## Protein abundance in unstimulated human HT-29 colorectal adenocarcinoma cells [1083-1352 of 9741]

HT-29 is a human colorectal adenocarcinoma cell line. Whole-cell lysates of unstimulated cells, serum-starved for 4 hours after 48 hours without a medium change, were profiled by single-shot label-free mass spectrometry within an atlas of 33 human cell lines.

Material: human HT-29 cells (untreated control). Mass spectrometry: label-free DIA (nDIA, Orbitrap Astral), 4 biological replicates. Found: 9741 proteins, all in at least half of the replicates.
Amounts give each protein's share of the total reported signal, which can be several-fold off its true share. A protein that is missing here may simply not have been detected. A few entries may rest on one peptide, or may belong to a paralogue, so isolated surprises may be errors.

gene,protein,amount (%)
DBNL,Drebrin-like protein,0.017
DCTPP1,dCTP pyrophosphatase 1,0.017
GNAI2,Guanine nucleotide-binding protein G(i) subunit alpha-2,0.017
MTDH,Protein LYRIC,0.017
LAMTOR3,Ragulator complex protein LAMTOR3,0.016
KPNA2,Importin subunit alpha-1,0.016
NOLC1,Nucleolar and coiled-body phosphoprotein 1,0.016
EIF3L,Eukaryotic translation initiation factor 3 subunit L,0.016
TIMM44,Mitochondrial import inner membrane translocase subunit TIM44,0.016
PIN4,Peptidyl-prolyl cis-trans isomerase NIMA-interacting 4,0.016
CDH1,Cadherin-1,0.016
UBQLN2,Ubiquilin-2,0.016
SLITRK5,SLIT and NTRK-like protein 5,0.016
SEC22B,Vesicle-trafficking protein SEC22b,0.016
ATP6V1B2,"V-type proton ATPase subunit B, brain isoform",0.016
RBM25,RNA-binding protein 25,0.016
NIT2,Omega-amidase NIT2,0.016
DNM1L,Dynamin-1-like protein,0.016
EIF3D,Eukaryotic translation initiation factor 3 subunit D,0.016
GPD2,"Glycerol-3-phosphate dehydrogenase, mitochondrial",0.016
SYPL1,Synaptophysin-like protein 1,0.016
MRPS34,Small ribosomal subunit protein mS34,0.016
PDHB,"Pyruvate dehydrogenase E1 component subunit beta, mitochondrial",0.016
UQCRQ,Cytochrome b-c1 complex subunit 8,0.016
CCDC158,Coiled-coil domain-containing protein 158,0.016
PTPA,Serine/threonine-protein phosphatase 2A activator,0.016
FAM98B,Protein FAM98B,0.016
SUMO1,Small ubiquitin-related modifier 1,0.016
MARCKSL1,MARCKS-related protein,0.016
NT5E,5'-nucleotidase,0.016
BLMH,Bleomycin hydrolase,0.016
BAX,Apoptosis regulator BAX,0.016
ATL3,Atlastin-3,0.016
ATP6V0D1,V-type proton ATPase subunit d 1,0.016
ERGIC1,Endoplasmic reticulum-Golgi intermediate compartment protein 1,0.016
LBR,Delta(14)-sterol reductase LBR,0.016
PFKM,"ATP-dependent 6-phosphofructokinase, muscle type",0.016
RFC4,Replication factor C subunit 4,0.016
AP3B1,AP-3 complex subunit beta-1,0.016
NAA50,N-alpha-acetyltransferase 50,0.016
VKORC1L1,Vitamin K epoxide reductase complex subunit 1-like protein 1,0.016
PAK2,Serine/threonine-protein kinase PAK 2,0.016
LACTB2,Endoribonuclease LACTB2,0.016
CBX1,Chromobox protein homolog 1,0.016
MKI67,Proliferation marker protein Ki-67,0.016
SRRT,Serrate RNA effector molecule homolog,0.016
TMED9,Transmembrane emp24 domain-containing protein 9,0.016
MYADM,Myeloid-associated differentiation marker,0.016
NDUFA2,NADH dehydrogenase [ubiquinone] 1 alpha subcomplex subunit 2,0.016
TECR,Very-long-chain enoyl-CoA reductase,0.016
NDUFB10,NADH dehydrogenase [ubiquinone] 1 beta subcomplex subunit 10,0.016
OAT,"Ornithine aminotransferase, mitochondrial",0.016
HMGN1,Non-histone chromosomal protein HMG-14,0.016
MOB1B,MOB kinase activator 1B,0.016
FERMT1,Fermitin family homolog 1,0.016
TRIP13,Pachytene checkpoint protein 2 homolog,0.016
TM9SF3,Transmembrane 9 superfamily member 3,0.016
DPM3,Dolichol-phosphate mannosyltransferase subunit 3,0.016
CYFIP2,Cytoplasmic FMR1-interacting protein 2,0.016
GSN,Gelsolin,0.016
EIF2S2,Eukaryotic translation initiation factor 2 subunit 2,0.015
TFAM,"Transcription factor A, mitochondrial",0.015
MRTO4,mRNA turnover protein 4 homolog,0.015
TBL1XR1,F-box-like/WD repeat-containing protein TBL1XR1,0.015
CAND2,Cullin-associated NEDD8-dissociated protein 2,0.015
ARFIP1,Arfaptin-1,0.015
TSFM,"Elongation factor Ts, mitochondrial",0.015
RAB21,Ras-related protein Rab-21,0.015
ITPA,Inosine triphosphate pyrophosphatase,0.015
TCOF1,Treacle protein,0.015
DAP3,Small ribosomal subunit protein mS29,0.015
AP2B1,AP-2 complex subunit beta,0.015
PI4KA,Phosphatidylinositol 4-kinase alpha,0.015
UCHL3,Ubiquitin carboxyl-terminal hydrolase isozyme L3,0.015
MAPK1,Mitogen-activated protein kinase 1,0.015
SAE1,SUMO-activating enzyme subunit 1,0.015
PSMB4,Proteasome subunit beta type-4,0.015
GMFB,Glia maturation factor beta,0.015
NIPSNAP1,Protein NipSnap homolog 1,0.015
SLC7A5,Large neutral amino acids transporter small subunit 1,0.015
RNPS1,RNA-binding protein with serine-rich domain 1,0.015
THEM6,Protein THEM6,0.015
GNS,N-acetylglucosamine-6-sulfatase,0.015
ZNF207,BUB3-interacting and GLEBS motif-containing protein ZNF207,0.015
PSMD13,26S proteasome non-ATPase regulatory subunit 13,0.015
CDK1,Cyclin-dependent kinase 1,0.015
XRCC1,DNA repair protein XRCC1,0.015
SH3BGRL,Adapter SH3BGRL,0.015
IPO9,Importin-9,0.015
RAB35,Ras-related protein Rab-35,0.015
PSMD12,26S proteasome non-ATPase regulatory subunit 12,0.015
TM9SF4,Transmembrane 9 superfamily member 4,0.015
POLR2E,"DNA-directed RNA polymerases I, II, and III subunit RPABC1",0.015
CHLSN,Protein cholesin,0.015
CSNK2B,Casein kinase II subunit beta,0.015
ACTBL2,Beta-actin-like protein 2,0.015
HTATIP2,Protein HTATIP2,0.015
PSMB5,Proteasome subunit beta type-5,0.015
WDR43,WD repeat-containing protein 43,0.015
IFITM3,Interferon-induced transmembrane protein 3,0.015
FKBP2,Peptidyl-prolyl cis-trans isomerase FKBP2,0.015
ERMP1,Endoplasmic reticulum metallopeptidase 1,0.015
GRPEL1,"GrpE protein homolog 1, mitochondrial",0.015
TIMM13,Mitochondrial import inner membrane translocase subunit Tim13,0.015
NUP107,Nuclear pore complex protein Nup107,0.015
ATP1B1,Sodium/potassium-transporting ATPase subunit beta-1,0.015
LAMTOR1,Ragulator complex protein LAMTOR1,0.015
STOML2,"Stomatin-like protein 2, mitochondrial",0.015
ADD1,Alpha-adducin,0.015
ACOT13,Acyl-coenzyme A thioesterase 13,0.015
SRP72,Signal recognition particle subunit SRP72,0.015
ACAA1,"3-ketoacyl-CoA thiolase, peroxisomal",0.015
NDUFA5,NADH dehydrogenase [ubiquinone] 1 alpha subcomplex subunit 5,0.015
FLII,Protein flightless-1 homolog,0.015
TOMM34,Mitochondrial import receptor subunit TOM34,0.015
SLTM,SAFB-like transcription modulator,0.015
DIAPH1,Protein diaphanous homolog 1,0.015
PITPNB,Phosphatidylinositol transfer protein beta isoform,0.015
ACACA,Acetyl-CoA carboxylase 1,0.015
UNC45A,Protein unc-45 homolog A,0.015
SLC25A4,ADP/ATP translocase 1,0.015
BRIX1,Ribosome biogenesis protein BRX1 homolog,0.014
ACAD9,"Complex I assembly factor ACAD9, mitochondrial",0.014
PPP5C,Serine/threonine-protein phosphatase 5,0.014
SQOR,"Sulfide:quinone oxidoreductase, mitochondrial",0.014
RDH11,Retinol dehydrogenase 11,0.014
TFG,Protein TFG,0.014
TTLL12,Tubulin--tyrosine ligase-like protein 12,0.014
IDH3A,"Isocitrate dehydrogenase [NAD] subunit alpha, mitochondrial",0.014
RBBP7,Histone-binding protein RBBP7,0.014
IMPA1,Inositol monophosphatase 1,0.014
AGR2,Anterior gradient protein 2 homolog,0.014
TMED7,Transmembrane emp24 domain-containing protein 7,0.014
HSDL2,Hydroxysteroid dehydrogenase-like protein 2,0.014
PARD6G,Partitioning defective 6 homolog gamma,0.014
MRPS23,Small ribosomal subunit protein mS23,0.014
ITGA2,Integrin alpha-2,0.014
BAG6,Large proline-rich protein BAG6,0.014
SYNGR2,Synaptogyrin-2,0.014
SBDS,Ribosome maturation protein SBDS,0.014
RHEB,GTP-binding protein Rheb,0.014
HEBP2,Heme-binding protein 2,0.014
MRPL45,Large ribosomal subunit protein mL45,0.014
SAFB,Scaffold attachment factor B1,0.014
STK39,STE20/SPS1-related proline-alanine-rich protein kinase,0.014
PCK2,"Phosphoenolpyruvate carboxykinase [GTP], mitochondrial",0.014
EBNA1BP2,Probable rRNA-processing protein EBP2,0.014
RBM39,RNA-binding protein 39,0.014
SNRNP200,U5 small nuclear ribonucleoprotein 200 kDa helicase,0.014
UBXN1,UBX domain-containing protein 1,0.014
CDV3,Protein CDV3 homolog,0.014
ATP6V1G1,V-type proton ATPase subunit G 1,0.014
AKR1C1,Aldo-keto reductase family 1 member C1,0.014
TPR,Nucleoprotein TPR,0.014
XPNPEP1,Xaa-Pro aminopeptidase 1,0.014
NDUFS3,"NADH dehydrogenase [ubiquinone] iron-sulfur protein 3, mitochondrial",0.014
MIEN1,Migration and invasion enhancer 1,0.014
NMT1,Glycylpeptide N-tetradecanoyltransferase 1,0.014
SMC1A,Structural maintenance of chromosomes protein 1A,0.014
CPNE3,Copine-3,0.014
GDI1,Rab GDP dissociation inhibitor alpha,0.014
RANGAP1,Ran GTPase-activating protein 1,0.014
GYG1,Glycogenin-1,0.014
RRBP1,Ribosome-binding protein 1,0.014
NSF,Vesicle-fusing ATPase,0.014
PRPS2,Ribose-phosphate pyrophosphokinase 2,0.014
TBCB,Tubulin-folding cofactor B,0.014
SPCS2,Signal peptidase complex subunit 2,0.014
SUCLG1,"Succinate--CoA ligase [ADP/GDP-forming] subunit alpha, mitochondrial",0.014
ATP1B3,Sodium/potassium-transporting ATPase subunit beta-3,0.014
AGPS,"Alkyldihydroxyacetonephosphate synthase, peroxisomal",0.014
GSS,Glutathione synthetase,0.014
SELENBP1,Methanethiol oxidase,0.014
PPP1CC,Serine/threonine-protein phosphatase PP1-gamma catalytic subunit,0.014
RBBP4,Histone-binding protein RBBP4,0.014
OXSR1,Serine/threonine-protein kinase OSR1,0.014
MTHFD2,"Bifunctional methylenetetrahydrofolate dehydrogenase/cyclohydrolase, mitochondrial",0.014
SLC25A22,Mitochondrial glutamate carrier 1,0.014
CPNE5,Copine-5,0.014
DIS3,Exosome complex exonuclease RRP44,0.014
CTSA,Lysosomal protective protein,0.014
TM9SF2,Transmembrane 9 superfamily member 2,0.014
CD2AP,CD2-associated protein,0.014
PACSIN2,Protein kinase C and casein kinase substrate in neurons protein 2,0.014
SEC24C,Protein transport protein Sec24C,0.014
SEC11A,Signal peptidase complex catalytic subunit SEC11A,0.013
OAS3,2'-5'-oligoadenylate synthase 3,0.013
CELF2,CUGBP Elav-like family member 2,0.013
USP10,Ubiquitin carboxyl-terminal hydrolase 10,0.013
ACTR1A,Alpha-centractin,0.013
NDUFV2,"NADH dehydrogenase [ubiquinone] flavoprotein 2, mitochondrial",0.013
IARS2,"Isoleucine--tRNA ligase, mitochondrial",0.013
TRMT10C,tRNA methyltransferase 10 homolog C,0.013
VAPB,Vesicle-associated membrane protein-associated protein B/C,0.013
AP2M1,AP-2 complex subunit mu,0.013
GNL3,Guanine nucleotide-binding protein-like 3,0.013
PDXK,Pyridoxal kinase,0.013
ISOC1,Isochorismatase domain-containing protein 1,0.013
SPR,Sepiapterin reductase,0.013
KLC4,Kinesin light chain 4,0.013
EIF3M,Eukaryotic translation initiation factor 3 subunit M,0.013
CBX5,Chromobox protein homolog 5,0.013
PPM1G,Protein phosphatase 1G,0.013
NDUFS1,"NADH-ubiquinone oxidoreductase 75 kDa subunit, mitochondrial",0.013
DDX42,ATP-dependent RNA helicase DDX42,0.013
IDI1,Isopentenyl-diphosphate Delta-isomerase 1,0.013
CNP,"2',3'-cyclic-nucleotide 3'-phosphodiesterase",0.013
BYSL,Bystin,0.013
CCAR2,Cell cycle and apoptosis regulator protein 2,0.013
DLAT,"Dihydrolipoyllysine-residue acetyltransferase component of pyruvate dehydrogenase complex, mitochondrial",0.013
FXR2,RNA-binding protein FXR2,0.013
SPRYD4,SPRY domain-containing protein 4,0.013
PRRC2C,Protein PRRC2C,0.013
LRRC47,Leucine-rich repeat-containing protein 47,0.013
DDX27,Probable ATP-dependent RNA helicase DDX27,0.013
VSIG2,V-set and immunoglobulin domain-containing protein 2,0.013
PMPCA,Mitochondrial-processing peptidase subunit alpha,0.013
GSDMD,Gasdermin-D,0.013
CCDC47,PAT complex subunit CCDC47,0.013
FAM120A,Constitutive coactivator of PPAR-gamma-like protein 1,0.013
ACO1,Cytoplasmic aconitate hydratase,0.013
IMUP,Immortalization up-regulated protein,0.013
STK26,Serine/threonine-protein kinase 26,0.013
PSMF1,Proteasome inhibitor PI31 subunit,0.013
NUDT3,Diphosphoinositol polyphosphate phosphohydrolase 1,0.013
ARHGAP18,Rho GTPase-activating protein 18,0.013
C11orf54,Ester hydrolase C11orf54,0.013
TOMM70,Mitochondrial import receptor subunit TOM70,0.013
IGF2BP2,Insulin-like growth factor 2 mRNA-binding protein 2,0.013
SNX5,Sorting nexin-5,0.013
PSMG1,Proteasome assembly chaperone 1,0.013
NSUN2,RNA cytosine C(5)-methyltransferase NSUN2,0.013
DIABLO,Diablo IAP-binding mitochondrial protein,0.013
SNAP91,Clathrin coat assembly protein AP180,0.013
PSMD8,26S proteasome non-ATPase regulatory subunit 8,0.013
GLTP,Glycolipid transfer protein,0.013
C11orf97,Uncharacterized protein C11orf97,0.013
LSM8,U6 snRNA-associated Sm-like protein LSm8,0.013
RAB6A,Ras-related protein Rab-6A,0.013
MRPS7,Small ribosomal subunit protein uS7m,0.013
CD2BP2,CD2 antigen cytoplasmic tail-binding protein 2,0.013
DCPS,m7GpppX diphosphatase,0.013
TMOD3,Tropomodulin-3,0.013
DBN1,Drebrin,0.013
GALM,Galactose mutarotase,0.013
IK,Protein Red,0.013
GNL1,Guanine nucleotide-binding protein-like 1,0.013
ETHE1,"Persulfide dioxygenase ETHE1, mitochondrial",0.013
UGT1A10,UDP-glucuronosyltransferase 1A10,0.013
ATOX1,Copper transport protein ATOX1,0.013
CHRAC1,Chromatin accessibility complex protein 1,0.013
PTGR1,Prostaglandin reductase 1,0.013
POR,NADPH--cytochrome P450 reductase,0.013
CNIH4,Protein cornichon homolog 4,0.013
DHCR7,7-dehydrocholesterol reductase,0.013
SEC13,Protein SEC13 homolog,0.013
TPP2,Tripeptidyl-peptidase 2,0.013
NOMO2,BOS complex subunit NOMO2,0.013
SNRPB2,U2 small nuclear ribonucleoprotein B'',0.013
UBA6,Ubiquitin-like modifier-activating enzyme 6,0.013
TOR1AIP1,Torsin-1A-interacting protein 1,0.013
LMAN1,Protein ERGIC-53,0.013
GNB1,Guanine nucleotide-binding protein G(I)/G(S)/G(T) subunit beta-1,0.013
HUWE1,E3 ubiquitin-protein ligase HUWE1,0.013
CLPX,"ATP-dependent clpX-like chaperone, mitochondrial",0.013
XPO5,Exportin-5,0.013
SRP54,Signal recognition particle subunit SRP54,0.013
EPPK1,Epiplakin,0.013
IVD,"Isovaleryl-CoA dehydrogenase, mitochondrial",0.012
THOC2,THO complex subunit 2,0.012